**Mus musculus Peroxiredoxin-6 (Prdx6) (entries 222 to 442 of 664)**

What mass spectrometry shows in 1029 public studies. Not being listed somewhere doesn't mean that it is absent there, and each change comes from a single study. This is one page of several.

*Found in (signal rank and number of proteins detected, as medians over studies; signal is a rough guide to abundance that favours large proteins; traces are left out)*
embryo head; rank 420 of 7400 (1 study)
C2C12 myoblasts; rank 200 of 1700 (1 study)
KPK cells; rank 300 of 3700 (1 study)
skeletal muscle; rank 260 of 2800 (17 studies, middle half 230 to 320)
microglia; rank 380 of 5600 (10 studies, middle half 310 to 520)
triceps brachii muscle; rank 230 of 2000 (1 study)
reticulocytes; rank 230 of 2000 (1 study)
synovial fluid; rank 230 of 2000 (1 study)
PMJ2-R cells; rank 100 of 370 (1 study)
mIMCD-3 cells; rank 370 of 5100 (2 studies, 200 to 550)
small cell lung cancer cells; rank 400 of 5700 (1 study)
tail tendon; rank 250 of 2300 (1 study)
cerebral microvessels; rank 250 of 2300 (1 study)
plantaris muscle; rank 92 of 300 (1 study)
kidney tubules; rank 420 of 6100 (2 studies, 350 to 480)
lymph node fibroblastic reticular cells; rank 280 of 2800 (1 study)
hepatocellular carcinoma tumor; rank 180 of 1100 (1 study)
marginal zone B cells; rank 380 of 4900 (1 study)
splenic marginal zone B cells; rank 380 of 4900 (1 study)
skin fibroblasts; rank 400 of 5400 (1 study)
spleen B cells; rank 420 of 5900 (2 studies, 310 to 530)
glomerulus; rank 360 of 4200 (5 studies, 190 to 890)
muscle satellite cells; rank 280 of 2700 (1 study)
mast cells; rank 450 of 6600 (1 study)
cortical neurons; rank 390 of 4900 (9 studies, middle half 150 to 730)
mixed forebrain culture; rank 330 of 3300 (1 study)
primary myoblasts; rank 400 of 5000 (2 studies, 200 to 610)
bone marrow-derived macrophages; rank 340 of 3600 (13 studies, middle half 260 to 530)
T-cell blasts; rank 370 of 4100 (1 study)
splenic red pulp macrophages; rank 460 of 6400 (1 study)
lung endothelial cells; rank 170 of 900 (1 study)
dorsal root ganglion; rank 520 of 7900 (3 studies, 330 to 1900)
cardiomyocytes; rank 230 of 1600 (4 studies, 150 to 320)
extensor digitorum longus muscle; rank 340 of 3400 (2 studies, 280 to 400)
spinal cord neural stem cells; rank 430 of 5400 (1 study)
pulmonary artery smooth muscle cells; rank 280 of 2200 (1 study)
bone marrow monocytes; rank 380 of 4100 (1 study)
B cells; rank 460 of 6000 (3 studies, 420 to 1800)
T cells; rank 430 of 5100 (4 studies, 210 to 680)
calvarial osteoblasts; rank 420 of 4800 (1 study)
B16-F10 cells; rank 520 of 7400 (1 study)
ileum; rank 240 of 1600 (3 studies, 240 to 310)
hippocampal graft (Homo sapiens with Mus musculus); rank 540 of 7600 (1 study)
embryonic fibroblasts; rank 430 of 4800 (26 studies, middle half 310 to 660)
aortic arch; rank 280 of 1900 (2 studies)
immortalized macrophages; rank 380 of 3400 (2 studies, 180 to 570)
quadriceps muscle; rank 360 of 3100 (3 studies)
EpH4 cells; rank 280 of 1800 (1 study)
lineage-negative bone marrow cells; rank 410 of 4000 (1 study)
myeloid-derived suppressor cells; rank 120 of 340 (1 study)
activated T cells; rank 310 of 2300 (1 study)
bone marrow-derived dendritic cells (Mus musculus with Murine coronavirus); rank 330 of 2600 (1 study)
back skin; rank 400 of 3600 (1 study)
tibialis anterior muscle; rank 290 of 1900 (4 studies, 250 to 460)
naive CD8+ T cells; rank 460 of 4700 (2 studies, 160 to 750)
granulosa cells; rank 380 of 3200 (1 study)
colon absorptive progenitor cells; rank 270 of 1600 (1 study)
J774A.1 cells; rank 520 of 5900 (1 study)
diaphragm; rank 530 of 6100 (1 study)
flexor digitorum brevis muscle; rank 280 of 1700 (1 study)
kidney medullary cells; rank 450 of 4200 (1 study)
bone marrow-derived macrophages (Mus musculus with Mycobacterium avium); rank 320 of 2100 (1 study)
ear dermis; rank 310 of 2000 (1 study)
colon crypt stem cells; rank 280 of 1600 (1 study)
cortical projection neurons; rank 270 of 1400 (1 study)
bone marrow pro/pre-B cells; rank 460 of 4200 (1 study)
pancreatic ductal adenocarcinoma xenograft (Homo sapiens with Mus musculus); rank 380 of 2800 (1 study)
colon tuft cells; rank 200 of 830 (1 study)
round spermatids; rank 570 of 6100 (2 studies, 430 to 700)
spermatocytes; rank 610 of 7000 (1 study)
blood plasma (Mus musculus with Candida albicans); rank 160 of 450 (1 study)
blastocyst; rank 480 of 4200 (5 studies, 380 to 760)
muscle; rank 350 of 2200 (2 studies, 270 to 420)
cerebrospinal fluid; rank 220 of 900 (8 studies, middle half 200 to 250)
inhibitory forebrain neurons; rank 470 of 3800 (1 study)
Y1 cells; rank 450 of 3400 (1 study)
Hoxb8-FL cells; rank 400 of 2600 (1 study)
macrophages; rank 580 of 5500 (2 studies, 250 to 900)
bone marrow-derived dendritic cells; rank 420 of 2900 (2 studies, 400 to 440)
Th2 cells; rank 670 of 7200 (2 studies, 280 to 1100)
MH22a cells; rank 630 of 6300 (1 study)
TtT/GF cells; rank 360 of 2000 (1 study)
spermatogonia; rank 620 of 5900 (2 studies, 450 to 790)
fibroblasts; rank 650 of 6400 (2 studies, 430 to 880)
blood myeloid cells; rank 640 of 6000 (1 study)
ML-1 cells; rank 700 of 7000 (1 study)
ileum (Mus musculus with Schistosoma mansoni); rank 280 of 1100 (1 study)
tenocytes; rank 670 of 6200 (1 study)
natural killer cells; rank 580 of 4600 (2 studies, 160 to 1000)
pluripotent stem cells; rank 720 of 7000 (1 study)
liver sinusoidal endothelial cells; rank 690 of 6500 (1 study)
lens; rank 480 of 3100 (2 studies, 460 to 490)
osteoclasts; rank 520 of 3400 (1 study)
lymph node T cells; rank 740 of 7000 (1 study)
Purkinje cells; rank 460 of 2600 (1 study)
lung tumor-derived cells; rank 380 of 1800 (1 study)
cardiac endothelial cells; rank 420 of 2100 (1 study)
dorsal root ganglion macrophages; rank 400 of 1900 (1 study)
RIL-175 cells; rank 410 of 1900 (1 study)
MutuDC cells; rank 780 of 6400 (1 study)
small mesenteric artery; rank 320 of 1100 (1 study)
middle cerebral artery; rank 320 of 1100 (1 study)
blood plasma; rank 290 of 840 (8 studies, middle half 250 to 380)
cultured hippocampal neurons; rank 660 of 4400 (1 study)
mini-oocytes; rank 780 of 6000 (1 study)
colon secretory progenitor cells; rank 340 of 1100 (1 study)
urine; rank 250 of 610 (5 studies, 100 to 370)
skeletal muscle endothelial cells; rank 300 of 810 (1 study)
liver endothelial cells; rank 670 of 4100 (1 study)
periodontal ligament; rank 240 of 500 (1 study)
back skin dermis; rank 470 of 1900 (1 study)
liver-recruited macrophages; rank 740 of 4600 (1 study)
bone marrow myeloid cells; rank 190 of 300 (1 study)
Th17 cells; rank 760 of 4600 (2 studies, 280 to 1200)
bone marrow stromal cells; rank 340 of 800 (1 study)
bone marrow inflammatory monocytes; rank 980 of 6700 (1 study)
cortical neurons (Mus musculus with West Nile virus); rank 840 of 4800 (1 study)
intestinal crypts; rank 760 of 3800 (2 studies, 390 to 1100)
germinal vesicle oocytes; rank 760 of 3800 (2 studies, 690 to 830)
heart endothelial cells; rank 360 of 820 (1 study)
oocytes; rank 580 of 2000 (7 studies, 390 to 1400)
cecal submucosal edema; rank 590 of 2100 (1 study)
primary neurons; rank 930 of 5000 (2 studies, 57 to 1800)
cecal contents (microbial community with Mus musculus); rank 560 of 1800 (1 study)
Renca cells; rank 410 of 920 (1 study)
glomerular endothelial cells; rank 870 of 4000 (1 study)
KP-1 cells; rank 840 of 3600 (1 study)
morula; rank 690 of 2400 (4 studies, 310 to 1100)
mesangial cells; rank 850 of 3500 (1 study)
8-cell embryo; rank 710 of 2400 (3 studies, 710 to 1300)
blood serum; rank 460 of 950 (2 studies, 410 to 520)
ascites; rank 580 of 1500 (2 studies, 560 to 610)
embryo; rank 1100 of 5400 (2 studies, 210 to 2000)
amniotic fluid; rank 370 of 530 (1 study)
induced regulatory T cells; rank 980 of 3800 (1 study)
thoracic aorta; rank 1100 of 4400 (2 studies, 590 to 1600)
full-grown oocytes; rank 920 of 3200 (2 studies, 690 to 1100)
naive CD4+ T cells; rank 990 of 3500 (4 studies, 150 to 2000)
2-cell embryo; rank 720 of 1800 (2 studies)
4-cell embryo; rank 770 of 2000 (3 studies, 730 to 1300)
rod photoreceptors; rank 560 of 1100 (1 study)
gastric epithelial cells; rank 1100 of 4400 (1 study)
aortic root; rank 890 of 2400 (1 study)
skeletal muscle fibers; rank 740 of 1700 (2 studies, 730 to 740)
1-cell embryo; rank 820 of 2000 (2 studies, 800 to 830)
cone photoreceptors; rank 620 of 1100 (1 study)
N9 microglia; rank 1500 of 6300 (1 study)
metaphase II oocytes; rank 790 of 1600 (1 study)
forebrain excitatory neurons; rank 1400 of 4700 (1 study)
NSC-34 cells; rank 1700 of 6300 (1 study)
superior mesenteric artery; rank 1100 of 2400 (1 study)
activated CD4+ T cells; rank 1500 of 4600 (2 studies, 1200 to 1800)
late 2-cell embryo; rank 1600 of 5200 (2 studies, 1500 to 1800)
MII oocytes; rank 1700 of 5200 (3 studies, 800 to 2000)
Pfa1 embryonic fibroblasts; rank 1100 of 1900 (1 study)
late 1-cell embryo; rank 1900 of 5200 (2 studies, 1700 to 2000)
nucleus pulposus; rank 2000 of 4300 (1 study)
MIN6 cells; rank 2500 of 5600 (2 studies, 1700 to 3300)

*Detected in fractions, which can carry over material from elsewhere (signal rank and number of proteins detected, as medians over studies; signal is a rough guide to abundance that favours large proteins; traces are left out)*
small intestinal epithelial cells, cytosol; rank 17 of 4900 (1 study)
lung, soluble fraction; rank 17 of 1900 (1 study)
astrocytes, culture medium; rank 24 of 3400 (1 study)
mesothelial cells, cytosol; rank 27 of 4200 (1 study)
cortical cultures, culture medium (Mus musculus with Human alphaherpesvirus 1); rank 22 of 2600 (1 study)
liver, cytoplasm; rank 40 of 6600 (1 study)
hepatocytes, culture medium; rank 19 of 1400 (1 study)
lung, insoluble fraction; rank 23 of 2000 (1 study)
cortical cultures, culture medium; rank 28 of 2500 (1 study)
hippocampus, cytosol; rank 76 of 7800 (1 study)
cerebral cortex, cytosol; rank 85 of 8200 (1 study)
bone marrow, cytoplasm; rank 96 of 7300 (1 study)
bone marrow neutrophils, neutrophil extracellular traps; rank 79 of 4600 (1 study)
primary hepatocytes, culture medium; rank 66 of 2900 (1 study)
bone marrow neutrophils, neutrophil extracellular traps (Mus musculus with SFTS virus); rank 88 of 4200 (1 study)
cancer-associated fibroblasts, culture medium; rank 81 of 3400 (1 study)
hippocampus, soluble fraction; rank 54 of 1500 (1 study)
bronchoalveolar lavage fluid, extracellular vesicles; rank 22 of 220 (1 study)
fibroblasts, culture medium; rank 66 of 1900 (2 studies, 48 to 83)
liver, membranes; rank 89 of 3500 (1 study)
dental epithelium, nucleus; rank 70 of 2000 (1 study)
lung, nuclear extract; rank 140 of 7400 (1 study)
striatum, synaptosomes; rank 140 of 7800 (1 study)
brain endothelial cells, culture medium; rank 75 of 2000 (1 study)
C2C12 cells, cytoplasm; rank 140 of 6900 (1 study)
8661 pancreatic cancer cells, culture medium; rank 90 of 2600 (1 study)
brain microvessels, microvascular fragments; rank 180 of 9100 (1 study)
embryonic fibroblasts, cytoplasm; rank 87 of 2000 (1 study)
gonadal white adipocytes, culture medium; rank 160 of 6900 (1 study)
cortical neurons, membranes; rank 87 of 1900 (1 study)
pancreatic cancer cells, culture medium; rank 110 of 2800 (1 study)
embryonic stem cells, nucleus; rank 140 of 4200 (1 study)
Renca cells, extracellular vesicles; rank 63 of 840 (1 study)
bone marrow c-Kit+ cells, culture medium; rank 77 of 1000 (1 study)
embryonic stem cells, cytosol; rank 140 of 3300 (1 study)
Neuro-2a cells, soluble fraction; rank 89 of 1300 (1 study)
brain, synaptoneurosomes; rank 170 of 4300 (1 study)
triceps brachii muscle, soluble fraction; rank 70 of 720 (1 study)
cerebral cortex, synaptoneurosomes; rank 200 of 5500 (2 studies, 170 to 230)
hippocampus, P2 membrane fraction; rank 150 of 2900 (1 study)
Tm1 cells, culture medium; rank 87 of 940 (1 study)
brain, synaptic vesicles; rank 160 of 3100 (1 study)
hepatic stellate cells, cytosol; rank 170 of 3100 (1 study)
9091 pancreatic cancer cells, culture medium; rank 160 of 2700 (1 study)
liver, post-nuclear supernatant; rank 200 of 3800 (1 study)
retina outer nuclear layer, outer nuclear layer; rank 180 of 3200 (1 study)
bone marrow-derived macrophages, culture medium; rank 110 of 1200 (1 study)
striatum, crude synaptosomes; rank 93 of 830 (1 study)
T cells, extracellular vesicles; rank 81 of 620 (1 study)
Melan-a cells, culture medium; rank 95 of 850 (1 study)
skeletal muscle, soluble fraction; rank 180 of 3100 (1 study)
brain, extracellular vesicles; rank 150 of 2100 (3 studies, 120 to 610)
reprogrammed hepatocytes, culture medium; rank 140 of 1700 (1 study)
MC38 cells, culture medium; rank 140 of 1800 (1 study)
hippocampus, synaptosomes; rank 220 of 3900 (6 studies, 150 to 700)
iKras PDAC cells, OOPS organic phase; rank 180 of 2600 (1 study)
embryonic fibroblasts, culture medium; rank 180 of 2300 (2 studies, 95 to 260)
prostate dorsolateral lobe, extracellular matrix; rank 130 of 1200 (1 study)
brain endothelial cells, extracellular vesicles; rank 280 of 4900 (1 study)
brain and spinal cord, myelin; rank 260 of 4400 (1 study)
pancreatic stellate cells, culture medium; rank 67 of 260 (1 study)
gastrocnemius muscle, soluble fraction; rank 280 of 4300 (1 study)
retina photoreceptor segments, photoreceptor segments; rank 240 of 3000 (1 study)